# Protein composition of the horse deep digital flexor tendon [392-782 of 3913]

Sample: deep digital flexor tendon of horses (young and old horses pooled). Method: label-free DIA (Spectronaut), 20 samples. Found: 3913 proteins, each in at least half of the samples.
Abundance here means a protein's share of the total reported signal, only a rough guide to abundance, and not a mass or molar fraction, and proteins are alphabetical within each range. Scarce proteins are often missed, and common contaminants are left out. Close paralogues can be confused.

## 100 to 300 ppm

| Symbol | Protein id | Name |
| --- | --- | --- |
| A0A5F5PJ00 | A0A5F5PJ00 | Ig-like domain-containing protein |
| ABHD14B | A0A9L0TRM9 | Abhydrolase domain containing 14B |
| ACAT1 | F7CE45 | Acetyl-CoA acetyltransferase, mitochondrial |
| ACP1 | F6RLF4 | Low molecular weight phosphotyrosine protein phosphatase |
| ACTA1 | F7CZ92 | Actin, alpha skeletal muscle |
| ACTN1 | A0A3Q2I0A5 | Alpha-actinin-1 |
| ADD3 | A0A9L0T0N0 | Adducin 3 |
| ADRM1 | F7DTG1 | ADRM1 26S proteasome ubiquitin receptor |
| AFM | F7B3I5 | Afamin |
| AK1 | F6TL52 | nucleoside-triphosphate--adenylate kinase |
| ALDH1A2 | F7CVL4 | Retinal dehydrogenase 2 |
| ALDH6A1 | A0A3Q2KSA1 | methylmalonate-semialdehyde dehydrogenase (CoA acylating) |
| ALDH7A1 | A0A9L0R3Y5 | aldehyde dehydrogenase (NAD(+)) |
| ALDH9A1 | A0A9L0S1T3 | 4-trimethylaminobutyraldehyde dehydrogenase |
| ANP32A | A0A9L0SB15 | Acidic leucine-rich nuclear phosphoprotein 32 family member |
| ANXA3 | A0A9L0SID4 | Annexin |
| AOX1 | F7DBR0 | aldehyde oxidase |
| AP2B1 | F6YFQ3 | AP complex subunit beta |
| APEX1 | A0A9L0RWG4 | DNA-(apurinic or apyrimidinic site) endonuclease |
| API5 | A0A5F5PLI6 | Apoptosis inhibitor 5 |
| APOA2 | A0A9L0R4P3 | Apolipoprotein A-II |
| APOC3 | P0DN28 | Apolipoprotein C-III |
| APOE | F6VBP9 | Apolipoprotein E |
| APRT | F6RHD5 | Adenine phosphoribosyltransferase |
| ARCN1 | A0A5F5PT82 | Coatomer subunit delta |
| ARF2 | A0A9L0RCE3 | ADP-ribosylation factor 2 |
| ARF6 | F6PNU9 | ADP-ribosylation factor 6 |
| ARHGAP1 | A0A9L0R1P2 | Rho GTPase activating protein 1 |
| ARPC3 | A0A9L0S9U1 | Actin-related protein 2/3 complex subunit 3 |
| ASPH | A0A3Q2LSJ6 | Aspartate beta-hydroxylase |
| ATIC | F7C555 | Bifunctional purine biosynthesis protein ATIC |
| ATP1B3 | A0A9L0S4F5 | Sodium/potassium-transporting ATPase subunit beta |
| ATP5F1C | F6SJM8 | ATP synthase subunit gamma |
| ATP5MF | F6TBB2 | ATP synthase subunit f, mitochondrial |
| ATP5PD | A0A9L0TAI0 | ATP synthase subunit d, mitochondrial |
| AZGP1 | A0A3Q2I8Y6 | Alpha-2-glycoprotein 1, zinc-binding |
| BANF1 | F6YEV8 | Barrier-to-autointegration factor |
| BPIFA2 | F7DU87 | BPI fold containing family A member 2 |
| C4BPA | A0A3Q2HVB6 | Complement component 4 binding protein alpha |
| C5 | A0A9L0RMF3 | Complement C5 |
| CALU | A0A9L0T8S3 | Calumenin |
| CAND1 | A0A9L0TIB6 | Cullin-associated NEDD8-dissociated protein 1 |
| CANX | F6SPH9 | Calnexin |
| CAPN1 | A0A9L0SKA5 | Calpain-1 catalytic subunit |
| CAPN2 | F6ZLI4 | Calpain-2 catalytic subunit |
| CAPNS1 | F6RLT8 | Calpain small subunit 1 |
| CAPZA2 | Q2QLA8 | F-actin-capping protein subunit alpha-2 |
| CAST | A0A3Q2LD09 | Calpastatin |
| CAV2 | Q2QLB1 | Caveolin-2 |
| CAVIN2 | A0A9L0RPJ3 | Caveolae associated protein 2 |
| CCT3 | F6V3D5 | T-complex protein 1 subunit gamma |
| CCT4 | F6Z6Q7 | T-complex protein 1 subunit delta |
| CCT8 | A0A5F5PL74 | T-complex protein 1 subunit theta |
| CD109 | A0A3Q2H3X2 | CD109 molecule |
| CD34 | F6S1S0 | CD34 molecule |
| CD55 | F6XBQ7 | Sushi domain-containing protein |
| CDO1 | F6S9X1 | Cysteine dioxygenase |
| CFD | A0A3Q2LBP6 | Complement factor D |
| CFP | F6SP74 | Complement factor properdin |
| CIRBP | A0A3Q2HDW9 | Cold-inducible RNA-binding protein |
| CLTB | A0A3Q2IDM7 | Clathrin light chain |
| CNN1 | A0A9L0TJJ7 | Calponin |
| CNN3 | A0A9L0S7L5 | Calponin |
| CNPY2 | F7DEN7 | Canopy FGF signaling regulator 2 |
| COL11A1 | A0A5F5PZG0 | Collagen type XI alpha 1 chain |
| COL21A1 | F6S2J9 | Collagen type XXI alpha 1 chain |
| COL4A2 | A0A3Q2I3N3 | Collagen type IV alpha 2 chain |
| COPB2 | F6U783 | Coatomer subunit beta' |
| CORO1C | A0A3Q2IEP2 | Coronin |
| COX4I1 | F6ZKC8 | Cytochrome c oxidase subunit 4 isoform 1, mitochondrial |
| CP | F6PQ46 | Ceruloplasmin |
| CPSF6 | A0A3Q2HYP0 | Cleavage and polyadenylation specificity factor subunit 6 |
| CRIP1 | A0A3Q2KSQ5 | Cysteine rich protein 1 |
| CRYZ | F6WB51 | Crystallin zeta |
| CSPG4 | F6T201 | Chondroitin sulfate proteoglycan 4 |
| CTSD | A0A3Q2I2V3 | Cathepsin D |
| CTSZ | A0A3Q2GZB6 | cathepsin X |
| CTTN | F6WKM3 | Cortactin |
| CYGB | A0A9L0RH43 | Cytoglobin |
| CYP27A1 | F7DXD2 | Cytochrome P450 family 27 subfamily A member 1 |
| DAZAP1 | F6VE09 | DAZ associated protein 1 |
| DBI | A0A5F5PJZ0 | Acyl-CoA-binding protein |
| DDX39B | F6R0A9 | Spliceosome RNA helicase DDX39B |
| DDX5 | A0A5F5PTL3 | RNA helicase |
| DLST | A0A3Q2H146 | Dihydrolipoyllysine-residue succinyltransferase component of 2-oxoglutarate dehydrogenase complex, mitochondrial |
| DNM2 | F6UGD6 | dynamin GTPase |
| DRA | F6S981 | MHC class II DR alpha chain |
| DYNC1H1 | A0A9L0TRH1 | Dynein cytoplasmic 1 heavy chain 1 |
| DYNLL2 | A0A9L0SKG8 | Dynein light chain |
| ECHS1 | A0A9L0TSX4 | Enoyl-CoA hydratase, mitochondrial |
| EEF1B2 | F6X756 | Eukaryotic translation elongation factor 1 beta 2 |
| EEF1D | A0A9L0TU59 | Elongation factor 1-delta |
| EFEMP2 | A0A5F5PL54 | EGF containing fibulin extracellular matrix protein 2 |
| EHD3 | F7CVS4 | EH domain containing 3 |
| EIF4A1 | F6XTN1 | ATP-dependent RNA helicase |
| EIF4H | A0A9L0RKW5 | Eukaryotic translation initiation factor 4H |
| EIF5A2 | A0A9L0R7E5 | Eukaryotic translation initiation factor 5A |
| EMD | A0A9L0S1Q6 | Emerin |
| EMP3 | A0A9L0R5R9 | Epithelial membrane protein 3 |
| ENDOD1 | F6RVV9 | Endonuclease domain containing 1 |
| ENPP1 | A0A9L0T152 | Ectonucleotide pyrophosphatase/phosphodiesterase 1 |
| ENTPD1 | F6YP35 | Ectonucleoside triphosphate diphosphohydrolase 1 |
| EPS8 | A0A3Q2GVM3 | Epidermal growth factor receptor pathway substrate 8 |
| ERH | A0A9L0TQ11 | Enhancer of rudimentary homolog |
| ERP29 | A0A9L0RSF5 | Endoplasmic reticulum resident protein 29 |
| ESD | A0A9L0T766 | S-formylglutathione hydrolase |
| ESYT2 | A0A3Q2H5M8 | Extended synaptotagmin 2 |
| F6ZNY8 | F6ZNY8 | E2 ubiquitin-conjugating enzyme |
| F7BYD1 | F7BYD1 | ATP synthase subunit |
| F7DAH0 | F7DAH0 | Chloride intracellular channel protein 1 |
| FABP3 | F6Q6W4 | Fatty acid-binding protein, heart |
| FABP4 | A0A3Q2L425 | Fatty acid-binding protein, adipocyte |
| FAM171B | A0A5F5PGU3 | Family with sequence similarity 171 member B |
| FAM185A | A0A9L0SYA9 | Family with sequence similarity 185 member A |
| FERMT2 | A0A9L0S7S8 | FERM domain containing kindlin 2 |
| FLNC | A0A5F5PG69 | Filamin C |
| FOLR2 | F7A0H6 | Folate receptor beta |
| FSCN1 | A0A3Q2LLZ6 | Fascin |
| FTH1 | Q8MIP0 | Ferritin heavy chain |
| G6PD | F7DMG5 | Glucose-6-phosphate 1-dehydrogenase |
| GALM | A0A9L0SBB2 | Galactose mutarotase |
| GBP6 | A0A3Q2LTG3 | Guanylate binding protein family member 6 |
| GDI1 | A0A3Q2HND7 | Rab GDP dissociation inhibitor |
| GDI2 | A0A9L0TMV2 | Rab GDP dissociation inhibitor |
| GLA | F7B6D0 | Alpha-galactosidase |
| GLIPR2 | A0A9L0RLJ1 | GLI pathosis related 2 |
| GLO1 | F7CHI7 | Lactoylglutathione lyase |
| GLOD4 | F6Z1U4 | Glyoxalase domain containing 4 |
| GNA14 | F7E3R8 | G protein subunit alpha 14 |
| GNAS | F6X8Y3 | Adenylate cyclase-stimulating G alpha protein |
| GNB2 | F6WQ61 | G protein subunit beta 2 |
| GPD1L | A0A9L0TFA7 | Glycerol-3-phosphate dehydrogenase |
| GPI | A0A9L0SXU9 | Glucose-6-phosphate isomerase |
| H1-10 | F6X1A3 | H1.10 linker histone |
| H2BC15 | A0A9L0QXG3 | Histone H2B |
| HADHA | F6TVY8 | enoyl-CoA hydratase |
| HDAC2 | F7AF11 | Histone deacetylase 2 |
| HDGF | F6ZN26 | Heparin binding growth factor |
| HDGFL2 | A0A3Q2L8N9 | Hepatoma-derived growth factor-related protein 2 |
| HK1 | A0A5F5PLX4 | hexokinase |
| HM13 | A0A3Q2KKI1 | Histocompatibility minor 13 |
| HNMT | F7ATK9 | Histamine N-methyltransferase |
| HNRNPC | F6SNV2 | Heterogeneous nuclear ribonucleoprotein C |
| HNRNPDL | A0A3Q2LIC8 | Heteroous nuclear ribonucleoprotein D like |
| HNRNPH1 | F7C113 | Heteroous nuclear ribonucleoprotein H1 |
| HNRNPH3 | F7BZZ0 | Heteroous nuclear ribonucleoprotein H3 |
| HNRNPM | A0A9L0T5R9 | Heteroous nuclear ribonucleoprotein M |
| HNRNPU | A0A9L0RMH2 | Heteroous nuclear ribonucleoprotein U |
| HSD17B12 | A0A5F5PMD5 | Very-long-chain 3-oxoacyl-CoA reductase |
| HSPA2 | A0A3Q2HZW1 | Heat shock-related 70 kDa protein 2 |
| HSPB6 | A0A3Q2HPI8 | Heat shock protein family B (small) member 6 |
| IDH1 | A0A9L0TM63 | Isocitrate dehydrogenase |
| IGFBP6 | A0A9L0RQ35 | Insulin like growth factor binding protein 6 |
| ILF3 | F6QJC7 | Interleukin enhancer binding factor 3 |
| ITGA1 | A0A3Q2HMM5 | Integrin subunit alpha 1 |
| ITGA5 | A0A5F5PIJ7 | Integrin subunit alpha 5 |
| ITGB1 | F6UR46 | Integrin beta |
| ITGB4 | A0A9L0RKR0 | Integrin beta |
| ITIH3 | F7AE68 | Inter-alpha-trypsin inhibitor heavy chain H3 |
| ITIH4 | A0A3Q2H3F6 | Inter-alpha-trypsin inhibitor heavy chain 4 |
| K9K202 | K9K202 | Cell division control protein 42 homolog |
| K9K211 | K9K211 | RRM domain-containing protein |
| KCTD12 | A0A5F5PZS2 | Potassium channel tetramerization domain containing 12 |
| KHSRP | F7A984 | KH-type splicing regulatory protein |
| KNG1 | A0A5F5PUE2 | Kininogen 1 |
| KRAS | A0A5F5Q049 | KRAS proto-onco, GTPase |
| KRT2 | F7BP93 | IF rod domain-containing protein |
| LEMD2 | F6Q6S2 | LEM domain nuclear envelope protein 2 |
| LIMS1 | A0A9L0S8S1 | LIM and senescent cell antigen-like-containing domain protein |
| LIMS2 | A0A3Q2H237 | LIM zinc finger domain containing 2 |
| LMCD1 | A0A9L0SPP5 | LIM and cysteine rich domains 1 |
| LMOD1 | A0A9L0RRR6 | Leiomodin 1 |
| LOC100049798 | A0A3Q2I6K2 | Ig-like domain-containing protein |
| LOC100050599 | F6Q064 | Microtubule associated protein RP/EB family member 3 |
| LOC100050904 | F7D7T6 | Heat shock 70 kDa protein 1-like |
| LOC100050992 | A0A3Q2HQV6 | Carboxylic ester hydrolase |
| LOC100051065 | A0A3Q2LAR7 | Carboxylic ester hydrolase |
| LOC100051562 | F7CQ86 | Lipocalin/cytosolic fatty-acid binding domain-containing protein |
| LOC100053416 | F6X7U7 | 40S ribosomal protein S4 |
| LOC100058290 | A0A3Q2I9R9 | Glutathione S-transferase |
| LOC100059239 | A0A9L0R7H5 | C4a anaphylatoxin |
| LOC102149234 | A0A3Q2H9I9 | Adenylyl cyclase-associated protein |
| LOC111772179 | A0A3Q2LEB1 | MICOS complex subunit |
| LOC111772418 | A0A3Q2HWX6 | Elongin-A |
| LRG1 | A0A9L0T558 | Leucine rich alpha-2-glycoprotein 1 |
| LRP1 | F6PMY4 | LDL receptor related protein 1 |
| LTBP2 | A0A9L0SIE1 | Latent transforming growth factor beta binding protein 2 |
| LYZ | F7CU94 | lysozyme |
| MACF1 | A0A3Q2I0L2 | Microtubule actin crosslinking factor 1 |
| MAOA | Q5NU32 | Amine oxidase [flavin-containing] A |
| MARCKS | A0A3Q2I5K2 | Myristoylated alanine-rich C-kinase substrate |
| MCAM | F6QTC2 | Melanoma cell adhesion molecule |
| MECP2 | A0A9L0S4P2 | Methyl-CpG-binding protein 2 |
| MFRP | F6RR40 | Membrane frizzled-related protein |
| MFSD10 | F6PLE7 | Major facilitator superfamily domain containing 10 |
| MGST3 | F6Z037 | Microsomal glutathione S-transferase 3 |
| MMP3 | Q28397 | Stromelysin-1 |
| MTDH | A0A3Q2HHM7 | Metadherin |
| MTHFD1 | F6YIU8 | C-1-tetrahydrofolate synthase, cytoplasmic |
| MTPN | A0A3Q2I4Z5 | Myotrophin |
| MYDGF | A0A5F5Q248 | Myeloid derived growth factor |
| MYLK | A0A3Q2H2B2 | Myosin light chain kinase, smooth muscle |
| MYO1D | A0A9L0RAJ5 | Unconventional myosin-Id |
| MYOF | F7A3J0 | Myoferlin |
| NANS | F6YM24 | N-acetylneuraminate synthase |
| NAPA | F7DE75 | NSF attachment protein alpha |
| NASP | A0A5F5PSF2 | Nuclear autoantigenic sperm protein |
| NAXE | A0A3Q2LNW9 | NAD(P)H-hydrate epimerase |
| NCL | F6X3K0 | Nucleolin |
| NIBAN1 | A0A9L0THA7 | Niban apoptosis regulator 1 |
| NID1 | A0A9L0SB75 | Nidogen 1 |
| NUDT5 | A0A9L0R751 | Nudix hydrolase 5 |
| OAT | A0A3Q2LQ87 | Ornithine aminotransferase |
| OLFML3 | A0A5F5PWX1 | Olfactomedin like 3 |
| P02801 | P02801 | Metallothionein-1B |
| PA2G4 | F7CMH2 | Proliferation-associated 2G4 |
| PABPC1 | A0A3Q2I1M9 | Polyadenylate-binding protein |
| PACSIN2 | A0A9L0T362 | Protein kinase C and casein kinase substrate in neurons 2 |
| PAFAH1B1 | A0A3Q2LG22 | Platelet-activating factor acetylhydrolase IB subunit alpha |
| PAFAH1B2 | A0A9L0RNT8 | 1-alkyl-2-acetylglycerophosphocholine esterase |
| PDHA1 | F6WQM7 | Pyruvate dehydrogenase E1 component subunit alpha |
| PDHB | A0A9L0THY9 | Pyruvate dehydrogenase E1 component subunit beta |
| PDIA4 | F6WGL8 | Protein disulfide-isomerase |
| PDIA6 | A0A5F5PFG7 | Protein disulfide-isomerase A6 |
| PEPD | A0A9L0RR29 | Peptidase D |
| PGAM2 | A0A9L0TKB5 | Phosphoglycerate mutase |
| PGFS | Q6W8P9 | Aldo-keto reductase family 1 member C23-like protein |
| PGLS | F6RL46 | 6-phosphogluconolactonase |
| PGRMC1 | A0A3Q2I489 | Membrane-associated progesterone receptor component 1 |
| PGRMC2 | A0A3Q2I364 | Progesterone receptor membrane component 2 |
| PHB1 | F6SXD7 | Prohibitin |
| PHB2 | F6XXH8 | Prohibitin |
| PLA2G2A | A0A9L0RFD9 | Phospholipase A2 |
| PLG | A0A9L0SQ87 | Plasminogen |
| PLXDC2 | F6QFQ3 | Plexin domain containing 2 |
| PODN | A0A9L0TSA6 | Podocan |
| PPL | F7DK11 | Periplakin |
| PRDX3 | F6Z7J2 | Thioredoxin-dependent peroxide reductase, mitochondrial |
| PRMT5 | A0A9L0R0C4 | Protein arginine N-methyltransferase 5 |
| PROCR | F6WIE7 | Protein C receptor |
| PSMA1 | F6WZW6 | Proteasome subunit alpha type |
| PSMA5 | F6VEA3 | Proteasome subunit alpha type |
| PSMC2 | A0A3Q2KTE7 | 26S proteasome regulatory subunit 7 |
| PSMC3 | F6R449 | Proteasome 26S subunit, ATPase 3 |
| PSMD5 | F7BBH3 | 26S proteasome non-ATPase regulatory subunit 5 |
| PSME1 | A0A9L0RIQ9 | Proteasome activator complex subunit 1 |
| PSPC1 | A0A3Q2IF57 | Paraspeckle component 1 |
| PTGES | Q8HZJ2 | Prostaglandin E synthase |
| PTGES3 | A0A5F5Q196 | Prostaglandin E synthase 3 |
| PTMA | A0A9L0RBN8 | Prothymosin alpha |
| PTPA | A0A5F5PWU1 | Serine/threonine-protein phosphatase 2A activator |
| PUS7L | A0A3Q2KJH1 | Pseudouridine synthase 7 like |
| RAB23 | A0A9L0T192 | RAB23, member RAS onco family |
| RAB2A | A0A9L0T9H4 | Ras-related protein Rab-2A |
| RAB6B | A0A9L0S5P0 | RAB6B, member RAS oncogene family |
| RANBP1 | A0A3Q2GZK6 | RAN binding protein 1 |
| RBM3 | A0A9L0TE13 | RNA binding motif protein 3 |
| RBMX | A0A3Q2HGZ8 | RNA-binding motif protein, X chromosome |
| RCN3 | F6Q6A8 | Reticulocalbin 3 |
| RHOA | A0A3Q2HPM2 | Transforming protein RhoA |
| RPL10A | A0A9L0TBX2 | Ribosomal protein |
| RPL12 | F6T1A4 | Large ribosomal subunit protein uL11 |
| RPL13 | F6ZX61 | 60S ribosomal protein L13 |
| RPL22 | A0A9L0RBY0 | Large ribosomal subunit protein eL22 |
| RPL24 | A0A9L0SQQ5 | Large ribosomal subunit protein eL24 |
| RPL27A | A0A9L0TH67 | Large ribosomal subunit protein uL15 |
| RPL30 | F6YBQ6 | Large ribosomal subunit protein eL30 |
| RPL31 | F6YC23 | Large ribosomal subunit protein eL31 |
| RPL38 | A0A9L0RY69 | Large ribosomal subunit protein eL38 |
| RPN2 | A0A3Q2HJG0 | Dolichyl-diphosphooligosaccharide--protein glycosyltransferase subunit 2 |
| RPS13 | A0A9L0SKH3 | Small ribosomal subunit protein uS15 |
| RPS14 | A0A9L0SUN5 | Ribosomal protein S14 |
| RPS19 | A0A5F5PLG3 | Ribosomal protein S19 |
| RPS25 | F6TXZ9 | 40S ribosomal protein S25 |
| RPS6 | F6V9Q3 | 40S ribosomal protein S6 |
| RPS9 | A0A9L0RA62 | Small ribosomal subunit protein uS4 |
| RTN4 | F6VFB4 | Reticulon |
| RUVBL1 | A0A9L0RH46 | RuvB-like helicase |
| S100A1 | A0A9L0R819 | Protein S100 |
| SARNP | A0A5F5PZJ1 | SAP domain containing ribonucleoprotein |
| SDHA | A0A3Q2LMT8 | Succinate dehydrogenase [ubiquinone] flavoprotein subunit, mitochondrial |
| SDHB | F6TEX7 | Succinate dehydrogenase [ubiquinone] iron-sulfur subunit, mitochondrial |
| SEPTIN11 | A0A9L0TBE2 | Septin |
| SEPTIN2 | A0A9L0R6Y1 | Septin |
| SERPINA3 | F6ZLR1 | Serpin family A member 3 |
| SERPINF2 | A0A9L0TER8 | Serpin family F member 2 |
| SH3BGRL3 | A0A9L0S747 | SH3 domain-binding glutamic acid-rich-like protein 3 |
| SH3GL1 | A0A9L0R116 | Endophilin-A2 |
| SLC1A4 | A0A9L0T4X2 | Amino acid transporter |
| SLC25A3 | F7D0U2 | Solute carrier family 25 member 3 |
| SLC29A1 | A0A3Q2HRQ8 | Solute carrier family 29 member 1 |
| SND1 | A0A3Q2H0Z4 | Staphylococcal nuclease domain-containing protein |
| SNU13 | A0A9L0TEK0 | Ribonucloprotein |
| SNX1 | A0A9L0SI41 | Sorting nexin 1 |
| SNX2 | A0A9L0TEK7 | Sorting nexin-2 |
| SORBS1 | A0A5F5Q3H8 | Sorbin and SH3 domain containing 1 |
| SRI | A0A3Q2IEQ4 | Sorcin |
| SRPX2 | A0A9L0SQ46 | Sushi repeat-containing protein SRPX2 |
| SRSF3 | A0A9L0T1R6 | Serine and arginine rich splicing factor 3 |
| SSR1 | A0A9L0R476 | Translocon-associated protein subunit alpha |
| STX7 | A0A3Q2HER3 | Syntaxin-7 |
| SUB1 | A0A5F5PJ04 | Activated RNA polymerase II transcriptional coactivator p15 |
| SUMO2 | A0A9L0TKU7 | Ubiquitin-like domain-containing protein |
| SUN2 | A0A3Q2LNC3 | Sad1 and UNC84 domain containing 2 |
| SYNM | A0A9L0S1K2 | Synemin |
| TAGLN3 | F6ZBC3 | Transgelin |
| THBS2 | A0A9L0R910 | Thrombospondin 2 |
| TM4SF1 | F7A891 | Transmembrane 4 L six family member 1 |
| TMEM109 | A0A5F5PZ82 | Transmembrane protein 109 |
| TMEM119 | F7D7Y6 | Transmembrane protein 119 |
| TMEM97 | A0A9L0RZI0 | Transmembrane protein 97 |
| TMOD3 | A0A9L0SYN8 | Tropomodulin 3 |
| TNS1 | A0A3Q2H7S4 | Tensin 1 |
| TOR1AIP1 | A0A3Q2I9A2 | Torsin-1A-interacting protein 1 |
| TRIM28 | A0A3Q2I129 | Tripartite motif containing 28 |
| TSN | A0A9L0TAU3 | Translin |
| TUBA4A | A0A9L0TMJ7 | Tubulin alpha-4A chain |
| TUFM | F7E244 | Elongation factor Tu |
| TXNDC17 | A0A9L0RY71 | Thioredoxin domain-containing protein 17 |
| UBE2D3 | A0A9L0R5S6 | UBC core domain-containing protein |
| UBE2V1 | A0A9L0RDV0 | Ubiquitin-conjugating enzyme E2 variant 1 |
| UBE2V2 | A0A3Q2GY60 | Ubiquitin-conjugating enzyme E2 variant 2 |
| UCHL1 | Q9GM50 | Ubiquitin carboxyl-terminal hydrolase isozyme L1 |
| UCHL5 | A0A5F5PYL8 | Ubiquitin carboxyl-terminal hydrolase |
| UGDH | A0A9L0TG41 | UDP-glucose 6-dehydrogenase |
| UTRN | A0A9L0R0C1 | Utrophin |
| VAPB | F7BJR6 | VAMP associated protein B and C |
| VAT1 | F6XC16 | Vesicle amine transport 1 |
| VIT | F6QP96 | Vitrin |
| VPS26A | A0A9L0TPG2 | VPS26, retromer complex component A |
| VPS35 | F6RC09 | Vacuolar protein sorting-associated protein 35 |
| WARS1 | A0A9L0R368 | Tryptophan--tRNA ligase, cytoplasmic |
| XPO1 | A0A3Q2IHI6 | Exportin 1 |
| ZPR1 | F7AQ99 | ZPR1 zinc finger |
| ZYX | F7DZB2 | Zyxin |

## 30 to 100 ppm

| Gene name | Accession | Name |
| --- | --- | --- |
| A0A3Q2H306 | A0A3Q2H306 | Ig-like domain-containing protein |
| A0A9L0R3Z9 | A0A9L0R3Z9 | ATP synthase-coupling factor 6, mitochondrial |
| AIFM1 | A0A5F5PMZ3 | Apoptosis inducing factor mitochondria associated 1 |
| ALDH1L1 | H9H007 | 10-formyltetrahydrofolate dehydrogenase |
| ARF4 | A0A9L0TB36 | ADP-ribosylation factor |
| CAPZA1 | F6WWW7 | F-actin-capping protein subunit alpha |
| CD58 | A0A9L0THG8 | Ig-like domain-containing protein |
| CMPK1 | F7D3E3 | UMP-CMP kinase |
| COX5A | A0A5F5Q0G4 | Cytochrome c oxidase subunit 5A, mitochondrial |
| CPNE1 | A0A9L0T4L5 | Copine 1 |
| CTSB | A0A3Q2LB56 | Cathepsin B |
| DNPEP | F6WT76 | Aspartyl aminopeptidase |
| EEF2 | A0A9L0T0J4 | Eukaryotic translation elongation factor 2 |
| EZR | A0A3Q2HF85 | Ezrin |
| F6VQ14 | F6VQ14 | Large ribosomal subunit protein P1 |
| FBLN5 | A0A3Q2HNH8 | Fibulin 5 |
| FKBP2 | F6SMA2 | peptidylprolyl isomerase |
| FTL | P02791 | Ferritin light chain |
| GNAI3 | F7B435 | Guanine nucleotide-binding protein G(i) subunit alpha-3 |
| HMGN2 | A0A9L0SFV2 | Non-histone chromosomal protein HMG-17 |
| HNRNPUL2 | A0A9L0SV08 | Heterogeneous nuclear ribonucleoprotein U like 2 |
| HSPA12B | F6WFM8 | Heat shock protein family A (Hsp70) member 12B |
| IL34 | A0A9L0T9G7 | Interleukin 34 |
| ITIH5 | F6QBB1 | Inter-alpha-trypsin inhibitor heavy chain 5 |
| LOC100034242 | P00327 | Alcohol dehydrogenase E chain |
| LOC100053601 | A0A5F5PQP7 | Lipocalin/cytosolic fatty-acid binding domain-containing protein |
| LOC100055927 | A0A3Q2HX96 | Acyl-CoA thioester hydrolase/bile acid-CoA amino acid N-acetyltransferase domain-containing protein |
| LOC100061656 | F6QAD8 | Alpha-2-macroglobulin |
| LOC111771821 | A0A9L0SN31 | 40S ribosomal protein S4 |
| LSM3 | A0A9L0T2N6 | U6 snRNA-associated Sm-like protein LSm3 |
| MATN2 | A0A5F5PRJ3 | Matrilin 2 |
| NPM1 | F6X9D3 | Nucleophosmin |
| OGDH | A0A9L0RI99 | 2-oxoglutarate dehydrogenase complex component E1 |
| PARVA | A0A9L0SEV0 | Parvin alpha |
| PCMT1 | A0A3Q2I233 | Protein-L-isoaspartate(D-aspartate) O-methyltransferase |
| PPP2CA | A0A9L0STS1 | Serine/threonine-protein phosphatase |
| PPP2R5D | A0A9L0S711 | Serine/threonine-protein phosphatase 2A 56 kDa regulatory subunit |
| PREP | A0A9L0R1L6 | Prolyl endopeptidase |
| PRG4 | F6VTD3 | SMB domain-containing protein |
| PRKCSH | F6WTL6 | Glucosidase 2 subunit beta |
| PSMB6 | F6W2I4 | Proteasome subunit beta |
| RAB22A | A0A9L0RP90 | RAB22A, member RAS onco family |
| RPL4 | F6VX41 | Large ribosomal subunit protein uL4 |
| RPL7 | A0A3Q2IA43 | Large ribosomal subunit protein uL30 |
| RUVBL2 | F6X277 | RuvB-like helicase |
| SAR1A | F7BD89 | GTP-binding protein SAR1a |
| SCARB2 | A0A3Q2HE38 | Scavenger receptor class B member 2 |
| SNRPB | F6VEH6 | Small nuclear ribonucleoprotein-associated protein |
| SPON2 | A0A3Q2I9Y5 | Spondin 2 |
| SRSF4 | F6QYC5 | Serine and arginine rich splicing factor 4 |
| STT3A | A0A9L0T7F4 | Dolichyl-diphosphooligosaccharide--protein glycosyltransferase subunit STT3A |
| TNMD | Q95M14 | Tenomodulin |
| TPD52L2 | A0A9L0RZY2 | TPD52 like 2 |
| TRAF2 | F6Y0C1 | TNF receptor associated factor 2 |
| TST | F6ULU1 | Sulfurtransferase |
| VDAC3 | A0A3Q2LEJ5 | Voltage-dependent anion-selective channel protein 3 |